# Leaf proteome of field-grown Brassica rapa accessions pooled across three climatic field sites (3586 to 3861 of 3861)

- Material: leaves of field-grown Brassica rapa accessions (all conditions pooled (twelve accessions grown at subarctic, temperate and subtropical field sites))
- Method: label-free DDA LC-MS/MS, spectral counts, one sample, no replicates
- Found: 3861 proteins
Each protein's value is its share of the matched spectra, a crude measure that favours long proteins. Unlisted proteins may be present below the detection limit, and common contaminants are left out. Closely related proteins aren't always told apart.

rank	id	description	share (ppm)
3586	XP_033132232.1	protein transport protein SEC23	5.7
3587	XP_009122657.1	signal recognition particle 54 kDa protein, chloroplastic	5.7
3588	XP_009125268.1	CBS domain-containing protein CBSX3, mitochondrial	5.7
3589	XP_009106323.1	pyrophosphate--fructose 6-phosphate 1-phosphotransferase subunit alpha 2	5.7
3590	XP_009117639.1	basic transcription factor 3	5.7
3591	XP_009112479.1	soluble inorganic pyrophosphatase 2	5.7
3592	XP_009133229.1	acetyl-coenzyme A carboxylase carboxyl transferase subunit alpha, chloroplastic	5.7
3593	XP_009145343.2	phospho-2-dehydro-3-deoxyheptonate aldolase 1, chloroplastic	5.7
3594	XP_009108805.1	non-specific lipid-transfer protein 11-like	5.7
3595	XP_009106184.1	isoflavone reductase homolog P3	5.7
3596	XP_018515059.2	beta-glucosidase 19-like	5.7
3597	XP_009125349.1	probable pectinesterase/pectinesterase inhibitor 51	5.7
3598	XP_009130441.1	uncharacterized protein LOC103855229	5.7
3599	XP_009142238.1	outer envelope pore protein 37, chloroplastic	5.7
3600	XP_033140770.1	subtilisin-like protease SBT1.7	5.7
3601	NP_001288983.1	probable ADP-ribosylation factor GTPase-activating protein AGD11	5.7
3602	XP_009103191.1	MLP-like protein 31	5.7
3603	XP_009103947.1	protein TONNEAU 1a	5.7
3604	XP_009108480.1	berberine bridge enzyme-like 19	5.7
3605	XP_009136395.1	probable acyl-activating enzyme 17, peroxisomal	5.7
3606	XP_009105489.1	transmembrane emp24 domain-containing protein p24delta10	5.7
3607	XP_009139275.1	serine/arginine-rich splicing factor RS40 isoform X1	5.7
3608	XP_009109773.1	calcium-transporting ATPase 1	5.7
3609	XP_033146809.1	putative DNA-binding protein At1g48610 isoform X1	5.7
3610	XP_033139396.1	DNA-directed RNA polymerase subunit beta'	5.7
3611	XP_033136950.1	probable prolyl 4-hydroxylase 7 isoform X1	5.7
3612	XP_009151583.1	DNA repair RAD52-like protein 2, chloroplastic	5.7
3613	XP_009151045.2	homeobox protein knotted-1-like 3 isoform X1	5.7
3614	XP_009147127.1	probable acyl-CoA dehydrogenase IBR3	5.7
3615	XP_009137962.1	uncharacterized protein Cbei_0202	5.7
3616	XP_009133787.1	gamma-soluble NSF attachment protein	5.7
3617	XP_009130153.1	LYR motif-containing protein 4B	5.7
3618	XP_009121458.1	valine--tRNA ligase, chloroplastic/mitochondrial 2 isoform X1	5.7
3619	XP_009119595.2	aspartate--tRNA ligase, chloroplastic/mitochondrial isoform X2	5.7
3620	XP_009119035.2	ATPase family AAA domain-containing protein 3	5.7
3621	XP_009116084.1	aldo-keto reductase family 4 member C11	5.7
3622	XP_009119413.1	DNA-directed RNA polymerases II, IV and V subunit 3	5.7
3623	XP_009108356.1	probable starch synthase 4, chloroplastic/amyloplastic isoform X1	5.7
3624	XP_009105727.1	glutamate--glyoxylate aminotransferase 2 isoform X2	5.7
3625	XP_009107386.1	signal recognition particle 43 kDa protein, chloroplastic	5.7
3626	XP_009125551.1	la protein 1	5.7
3627	XP_009114650.1	nudix hydrolase 14, chloroplastic	5.7
3628	XP_009144353.1	UDP-glycosyltransferase 71C2	5.7
3629	XP_009148417.1	ATP-sulfurylase 3, chloroplastic	5.7
3630	XP_009144048.1	UDP-glycosyltransferase 74C1	5.7
3631	XP_009106382.1	SNW/SKI-interacting protein	5.7
3632	XP_009116237.2	glucan endo-1,3-beta-glucosidase	4.7
3633	XP_009111340.2	protein transport protein SEC23	4.7
3634	XP_009120102.1	protein NOI4	4.7
3635	XP_009125609.1	N-(5'-phosphoribosyl)anthranilate isomerase 1, chloroplastic isoform X1	4.7
3636	XP_009125671.2	cytosolic sulfotransferase 15	4.7
3637	XP_009125873.1	uncharacterized protein LOC103850835	4.7
3638	XP_009116041.1	serine/arginine-rich splicing factor RS2Z32 isoform X1	4.7
3639	XP_009115478.1	uncharacterized protein LOC103840715	4.7
3640	XP_009114254.1	probable acetyl-CoA acetyltransferase, cytosolic 2 isoform X1	4.7
3641	XP_009113484.1	pre-mRNA-splicing factor SPF27 homolog	4.7
3642	XP_009111900.1	uncharacterized protein LOC103837302	4.7
3643	XP_009143789.1	probable methyltransferase PMT25	4.7
3644	XP_009111332.1	phytochrome-associated serine/threonine-protein phosphatase 3	4.7
3645	XP_009111121.1	stress-induced-phosphoprotein 1	4.7
3646	XP_009110165.1	transmembrane emp24 domain-containing protein p24delta5	4.7
3647	XP_009108927.1	ubiquitin-like protein 5	4.7
3648	XP_009108018.1	eukaryotic translation initiation factor	4.7
3649	XP_009104534.1	E3 ubiquitin-protein ligase RGLG4	4.7
3650	XP_009127927.2	translation initiation factor eIF-2B subunit alpha	4.7
3651	XP_009104278.2	actin-related protein 7	4.7
3652	XP_009102062.1	S-sulfo-L-cysteine synthase (O-acetyl-L-serine-dependent), chloroplastic	4.7
3653	XP_009144515.1	calcium-dependent protein kinase 21	4.7
3654	XP_018514935.1	lactoylglutathione lyase GLX1	4.7
3655	XP_009127853.1	probable 3-hydroxyisobutyrate dehydrogenase-like 2, mitochondrial	4.7
3656	XP_009143553.1	uncharacterized protein LOC103867251	4.7
3657	XP_009130856.1	translocase of chloroplast 34, chloroplastic	4.7
3658	XP_009132155.1	lycopene epsilon cyclase, chloroplastic	4.7
3659	XP_033145920.1	UDP-glycosyltransferase 84A3	4.7
3660	XP_033131101.1	cycloartenol synthase	4.7
3661	XP_033129914.1	probable acyl-activating enzyme 1, peroxisomal isoform X1	4.7
3662	XP_018511169.1	germin-like protein subfamily 2 member 2 isoform X1	4.7
3663	XP_009151767.2	phenolic glucoside malonyltransferase 2	4.7
3664	XP_009151605.1	uncharacterized protein LOC103874923	4.7
3665	XP_009149898.1	non-heme chloroperoxidase CPO-A1	4.7
3666	XP_009149459.1	thioredoxin H-type 2	4.7
3667	XP_009148277.1	cell division cycle 5-like protein	4.7
3668	XP_009147116.1	sterol 3-beta-glucosyltransferase UGT80A2	4.7
3669	XP_009120777.1	beta-galactosidase	4.7
3670	XP_009142983.1	la-related protein 6B	4.7
3671	XP_009141608.1	UDP-glycosyltransferase 73C1	4.7
3672	XP_009140564.1	probable sarcosine oxidase	4.7
3673	XP_009140362.2	mitochondrial uncoupling protein 5	4.7
3674	XP_009140324.2	protein CELLULOSE SYNTHASE INTERACTIVE 1	4.7
3675	XP_009140137.1	UPF0160 protein	4.7
3676	XP_009137402.1	probable polygalacturonase	4.7
3677	XP_009134986.1	arogenate dehydratase/prephenate dehydratase 2, chloroplastic	4.7
3678	XP_009134234.1	protein SGT1 homolog B isoform X1	4.7
3679	XP_009133925.1	hydroxymethylglutaryl-CoA lyase, mitochondrial isoform X1	4.7
3680	XP_009107179.1	RNA-binding protein Y14	4.7
3681	XP_009126436.1	sucrose-phosphate synthase 1	4.7
3682	XP_009138359.1	thioredoxin reductase 1, mitochondrial	4.7
3683	XP_009119684.1	aspartyl protease family protein 2	4.7
3684	XP_009138048.2	neurofilament heavy polypeptide	4.7
3685	XP_009137302.1	dihydroorotase, mitochondrial isoform X1	4.7
3686	XP_009135697.1	early nodulin-like protein 3	4.7
3687	XP_009134149.2	calcium-dependent protein kinase 4	4.7
3688	XP_009132124.1	mitochondrial outer membrane protein porin 4	4.7
3689	XP_009132099.1	uncharacterized protein LOC103856726	4.7
3690	XP_009126573.1	DNA ligase 1 isoform X1	4.7
3691	XP_009125635.1	splicing factor SF3a60 homolog	4.7
3692	XP_009112264.2	protein GRIP	4.7
3693	XP_033130036.1	protein transport protein Sec24-like CEF	4.7
3694	XP_009103469.1	L-ascorbate oxidase homolog	4.7
3695	NP_001288857.1	universal stress protein A-like protein	4.7
3696	XP_009147557.1	GDSL esterase/lipase At1g54020 isoform X1	4.7
3697	XP_009111104.1	probable methyltransferase PMT8	4.7
3698	XP_033136964.1	clustered mitochondria protein	4.7
3699	XP_009118931.1	exocyst complex component SEC3A	4.7
3700	XP_009138941.1	multiprotein-bridging factor 1b	4.7
3701	XP_009151708.1	isoleucine--tRNA ligase, chloroplastic/mitochondrial	4.7
3702	XP_009138930.1	importin beta-like SAD2 homolog	4.7
3703	XP_009141112.1	ubiquinone biosynthesis O-methyltransferase, mitochondrial	4.7
3704	XP_009104771.2	probable phosphoribosylformylglycinamidine synthase, chloroplastic/mitochondrial	4.7
3705	XP_009104378.1	ubiquitin-40S ribosomal protein S27a-3	4.7
3706	XP_018513314.1	stearoyl-[acyl-carrier-protein] 9-desaturase 5, chloroplastic isoform X1	4.7
3707	XP_009138550.2	ras-related protein RABH1c	4.7
3708	XP_009148035.1	ferredoxin C 1, chloroplastic	4.7
3709	XP_009151846.2	3-dehydroquinate synthase homolog isoform X1	4.7
3710	XP_009121176.2	transportin-1	4.7
3711	XP_009107154.2	myrosinase-binding protein 2	4.7
3712	XP_033131980.1	uridine 5'-monophosphate synthase isoform X1	4.7
3713	XP_009129779.2	beta-D-xylosidase 1	4.7
3714	XP_009137585.1	arginine--tRNA ligase, cytoplasmic isoform X1	4.7
3715	XP_009131487.1	solute carrier family 25 member 44	3.8
3716	XP_009130058.1	protein DOWNY MILDEW RESISTANCE 6	3.8
3717	XP_009128628.1	protein arginine N-methyltransferase 1.1	3.8
3718	XP_009128139.1	defensin-like protein 1	3.8
3719	XP_009111673.1	putative hydrolase YtaP	3.8
3720	XP_009116934.2	beta-glucosidase 10 isoform X1	3.8
3721	XP_009132347.1	ER membrane protein complex subunit 8/9 homolog	3.8
3722	XP_009115831.1	protein STRICTOSIDINE SYNTHASE-LIKE 5	3.8
3723	XP_009127093.1	protein arginine N-methyltransferase PRMT10	3.8
3724	XP_009123067.1	gamma-glutamylcyclotransferase 2-3	3.8
3725	XP_009122792.1	ABC transporter I family member 20	3.8
3726	XP_009122574.1	probable aspartyl aminopeptidase	3.8
3727	XP_009120103.1	WEB family protein At5g55860	3.8
3728	XP_009112127.1	bifunctional riboflavin biosynthesis protein RIBA 1, chloroplastic	3.8
3729	XP_009119879.1	CLP protease regulatory subunit CLPX1, mitochondrial	3.8
3730	XP_009119711.1	glycerol-3-phosphate 2-O-acyltransferase 4	3.8
3731	XP_009117176.1	sm-like protein LSM1B	3.8
3732	XP_009114029.1	non-specific lipid-transfer protein-like 1 isoform X1	3.8
3733	XP_009114786.1	UPF0301 protein Cpha266_0885	3.8
3734	XP_009131622.1	AT-rich interactive domain-containing protein 4B	3.8
3735	XP_009109088.1	cruciferin PGCRURSE5	3.8
3736	XP_009133350.2	regulator of nonsense transcripts UPF2	3.8
3737	XP_009149915.1	peroxisomal membrane protein 11B	3.8
3738	XP_009142929.1	electron transfer flavoprotein-ubiquinone oxidoreductase, mitochondrial	3.8
3739	XP_009143364.1	peptidyl-prolyl cis-trans isomerase CYP22	3.8
3740	XP_009146455.1	transmembrane 9 superfamily member 7	3.8
3741	XP_009146846.2	exocyst complex component SEC8	3.8
3742	XP_009147260.1	glucose and ribitol dehydrogenase homolog 2	3.8
3743	XP_009147663.1	uncharacterized protein LOC103871187	3.8
3744	XP_009148286.3	L-ascorbate peroxidase 5, peroxisomal isoform X1	3.8
3745	XP_009149388.1	ubiquinone biosynthesis protein COQ9-B, mitochondrial	3.8
3746	XP_009151268.1	serine/threonine protein phosphatase 2A regulatory subunit B''beta	3.8
3747	XP_009136103.1	galacturonosyltransferase 8	3.8
3748	XP_033136959.1	uncharacterized protein LOC103840962	3.8
3749	XP_033140127.1	uncharacterized protein LOC103868757 isoform X1	3.8
3750	XP_033140340.1	50S ribosomal protein L22 isoform X1	3.8
3751	XP_033145485.1	ABC transporter B family member 27 isoform X1	3.8
3752	XP_009138182.1	non-specific lipid-transfer protein 11	3.8
3753	XP_009137689.1	protein phosphatase 2C 57	3.8
3754	XP_009137688.1	uncharacterized protein LOC103861719	3.8
3755	XP_009136851.1	ubiquitin carboxyl-terminal hydrolase 3	3.8
3756	XP_009109654.1	MACPF domain-containing protein CAD1	3.8
3757	XP_009108750.1	UDP-glucosyl transferase 73B2	3.8
3758	XP_009106875.2	2-oxoisovalerate dehydrogenase subunit beta 1, mitochondrial	3.8
3759	XP_009137459.2	probable cadmium/zinc-transporting ATPase HMA1, chloroplastic	3.8
3760	XP_009116998.2	protein transport protein SEC31 homolog B	3.8
3761	XP_009104899.1	peroxidase 12	3.8
3762	XP_009131083.1	acetylornithine deacetylase	3.8
3763	XP_009106565.2	trifunctional UDP-glucose 4,6-dehydratase/UDP-4-keto-6-deoxy-D-glucose 3,5-epimerase/UDP-4-keto-L-rhamnose-reductase RHM1	3.8
3764	XP_009130738.1	60S ribosomal protein L4-1	3.8
3765	XP_009144276.2	PTI1-like tyrosine-protein kinase 2 isoform X1	3.8
3766	XP_009138132.2	protein ECERIFERUM 2	3.8
3767	XP_009134010.1	berberine bridge enzyme-like 18	3.8
3768	XP_009131831.1	5-methyltetrahydropteroyltriglutamate--homocysteine methyltransferase 3, chloroplastic	3.8
3769	XP_009133464.2	cytochrome P450 98A3	3.8
3770	XP_009106705.2	pre-mRNA-splicing factor CWC22 homolog	3.8
3771	XP_009124388.2	plant UBX domain-containing protein 8	3.8
3772	XP_009117240.1	cytochrome P450 71B6	3.8
3773	XP_009108710.1	NADH dehydrogenase [ubiquinone] 1 beta subcomplex subunit 9	3.8
3774	XP_009105308.1	signal recognition particle subunit SRP72	3.8
3775	XP_009101410.1	cysteine proteinase inhibitor 5	3.8
3776	XP_009126597.2	protein disulfide isomerase-like 1-4	3.8
3777	XP_009131353.1	magnesium-chelatase subunit ChlH, chloroplastic	3.8
3778	XP_009135891.1	3-hydroxyisobutyryl-CoA hydrolase-like protein 4, mitochondrial isoform X1	3.8
3779	XP_009120208.1	nucleosome assembly protein 1	3.8
3780	XP_009125346.1	probable pectinesterase/pectinesterase inhibitor 51	3.8
3781	XP_009106355.1	receptor-like kinase TMK4	3.8
3782	XP_009106324.1	calvin cycle protein CP12-3, chloroplastic	3.8
3783	XP_009105171.1	uncharacterized protein LOC103831073 isoform X1	3.8
3784	XP_009104433.1	dnaJ protein ERDJ2A	3.8
3785	XP_009102256.1	phosphopantetheine adenylyltransferase isoform X1	3.8
3786	XP_009101717.1	berberine bridge enzyme-like 24	3.8
3787	XP_009129443.1	uridine kinase-like protein 2, chloroplastic	3.8
3788	XP_009103494.1	probable protein phosphatase 2C 80	3.8
3789	XP_009116054.1	diaminopimelate epimerase, chloroplastic isoform X1	3.8
3790	XP_009138911.1	probable fructokinase-4	3.8
3791	XP_009148622.1	1-aminocyclopropane-1-carboxylate oxidase 3	3.8
3792	XP_009139711.1	microsomal glutathione S-transferase 3	3.8
3793	XP_009130433.1	probable methyltransferase PMT26	3.8
3794	XP_033132178.1	14-3-3-like protein GF14 iota isoform X1	3.8
3795	XP_009149333.2	cytosolic sulfotransferase 17	3.8
3796	XP_009135121.1	nuclear pore complex protein NUP1	2.8
3797	XP_009134301.1	aspartic proteinase A3	2.8
3798	XP_009134023.2	probable leucine-rich repeat receptor-like protein kinase At5g49770	2.8
3799	XP_009132853.1	uncharacterized protein LOC103857429 isoform X3	2.8
3800	XP_009131208.1	beta-adaptin-like protein A	2.8
3801	XP_009130839.1	uncharacterized protein LOC103855587	2.8
3802	XP_009127778.1	transmembrane protein 208 homolog	2.8
3803	XP_009128855.1	derlin-1	2.8
3804	XP_009128021.2	peroxidase 45	2.8
3805	XP_009122967.1	transmembrane emp24 domain-containing protein p24delta4	2.8
3806	XP_009127391.1	uncharacterized protein LOC103852223	2.8
3807	XP_009139758.1	phosphatidylserine decarboxylase proenzyme 3	2.8
3808	XP_009122000.1	trafficking protein particle complex II-specific subunit 120 homolog	2.8
3809	XP_009125923.1	mRNA-decapping enzyme subunit 2	2.8
3810	XP_009137085.1	probable polygalacturonase	2.8
3811	XP_009148680.1	uncharacterized protein LOC103872092	2.8
3812	XP_009139772.1	uncharacterized acetyltransferase At3g50280	2.8
3813	XP_009139957.1	methylesterase 4	2.8
3814	XP_009142964.1	U5 small nuclear ribonucleoprotein 40 kDa protein	2.8
3815	XP_009143350.1	inorganic phosphate transporter 1-4-like	2.8
3816	XP_009145607.1	ubiquitin carboxyl-terminal hydrolase 14	2.8
3817	XP_009147743.1	serine/threonine protein phosphatase 2A 55 kDa regulatory subunit B alpha isoform isoform X1	2.8
3818	XP_009147917.1	DENN domain and WD repeat-containing protein SCD1	2.8
3819	XP_009147947.1	4-substituted benzoates-glutamate ligase GH3.12	2.8
3820	XP_009149310.1	pentatricopeptide repeat-containing protein At4g35850, mitochondrial	2.8
3821	XP_009151188.1	sm-like protein LSM4	2.8
3822	XP_018509050.2	monogalactosyldiacylglycerol synthase 1, chloroplastic isoform X1	2.8
3823	XP_018511176.1	phosphoacetylglucosamine mutase	2.8
3824	XP_033129840.1	golgin candidate 6 isoform X1	2.8
3825	XP_033130822.1	THO complex subunit 4C	2.8
3826	XP_009121509.2	plastidic glucose transporter 4	2.8
3827	XP_009121530.1	pentatricopeptide repeat-containing protein At5g15980, mitochondrial	2.8
3828	XP_009106386.1	probable acyl-activating enzyme 4	2.8
3829	XP_009120015.1	uncharacterized protein LOC103844940	2.8
3830	XP_009117526.1	60S ribosomal protein L28-1	2.8
3831	XP_009105337.1	alpha-L-fucosidase 3	2.8
3832	XP_009105434.1	serine/threonine-protein kinase STN7, chloroplastic	2.8
3833	XP_009110463.1	heat shock 70 kDa protein 5	2.8
3834	XP_009112141.1	beta-D-xylosidase 4	2.8
3835	XP_009120503.1	ras-related protein RABE1c	2.8
3836	XP_009103007.1	3-oxoacyl-[acyl-carrier-protein] reductase 5, chloroplastic	2.8
3837	XP_009123974.1	uncharacterized protein LOC103848900	2.8
3838	XP_009147408.1	mitochondrial outer membrane protein porin 1	2.8
3839	XP_009114273.1	ras-related protein RABA5a	2.8
3840	XP_009125904.1	indole-3-acetic acid-amido synthetase GH3.15	2.8
3841	XP_009138274.1	cinnamyl alcohol dehydrogenase 5	2.8
3842	XP_009140995.1	tropinone reductase isoform X1	2.8
3843	XP_033146945.1	NADPH-dependent aldo-keto reductase, chloroplastic isoform X1	2.8
3844	XP_009111610.1	ABC transporter B family member 19	2.8
3845	XP_009144995.1	nucleolin 1	2.8
3846	XP_009119353.1	cruciferin CRU4	2.8
3847	XP_009145968.1	probable inactive receptor kinase RLK902	2.8
3848	XP_009150849.1	homoserine kinase	2.8
3849	XP_009101313.1	uncharacterized protein LOC103827552	2.8
3850	XP_009103248.1	multifunctional methyltransferase subunit TRM112 homolog A	2.8
3851	XP_009104289.1	protein-ribulosamine 3-kinase, chloroplastic	2.8
3852	XP_009104719.1	mitochondrial import inner membrane translocase subunit Tim13	2.8
3853	XP_009107846.1	UDP-glycosyltransferase 75D1 isoform X1	2.8
3854	XP_009109136.2	WEB family protein At4g27595, chloroplastic	2.8
3855	XP_009109499.1	bifunctional phosphatase IMPL2, chloroplastic	2.8
3856	XP_009109558.1	uncharacterized protein LOC103835186	2.8
3857	XP_009110952.1	zinc finger CCCH domain-containing protein 4	2.8
3858	XP_009111527.1	probable plastid-lipid-associated protein 11, chloroplastic	2.8
3859	XP_009117789.2	microtubule-associated protein futsch isoform X1	2.8
3860	XP_009118848.1	brefeldin A-inhibited guanine nucleotide-exchange protein 3	2.8
3861	XP_033141017.1	SNF1-related protein kinase catalytic subunit alpha KIN10	2.8